PCAP2 – Plasma membrane-associated cation-binding protein 2, Arabidopsis thaliana

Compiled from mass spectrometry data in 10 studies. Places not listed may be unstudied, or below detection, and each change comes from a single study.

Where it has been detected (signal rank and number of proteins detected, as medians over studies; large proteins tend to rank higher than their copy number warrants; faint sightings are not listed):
- seedling — #1200 of 5400 (5 studies, 300 to 3600)
- root — #2100 of 6100 (4 studies, 650 to 4700)
- cultured cells — #1800 of 3500 (1 study)

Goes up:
- carbon starvation vs control with carbon [Arabidopsis thaliana Col-0 plants]: 2.4× (n=4)
- nitrogen starvation vs control with nitrogen [Arabidopsis thaliana Col-0 plants]: 2.1× (n=4)
- nitrogen starvation vs control with nitrogen, in atg5 knockout [Arabidopsis thaliana plants]: 2.5× (n=4)
- nitrogen starvation vs control with nitrogen, in atg7 knockout [Arabidopsis thaliana plants]: 4.5× (n=4); this study has 2 more such comparisons

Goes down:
- phosphate vs phosphate-starved [Arabidopsis thaliana suspension cell cultures]: 9.1× (n=4)
- phosphate vs phosphite [Arabidopsis thaliana suspension cell cultures]: 2.3× (n=4)
- 72 h white light vs 0 h (etiolated) [whole seedlings of Arabidopsis thaliana Col-0 grown 3 days in the dark]: 1.7× (n=3)
- 96 h white light vs 0 h (etiolated) [whole seedlings of Arabidopsis thaliana Col-0 grown 3 days in the dark]: 1.9× (n=3)
- lon1-1 mutant vs wild type Col-0 [8-day-old dark-grown seedlings of Arabidopsis thaliana]: 2.1× (n=3)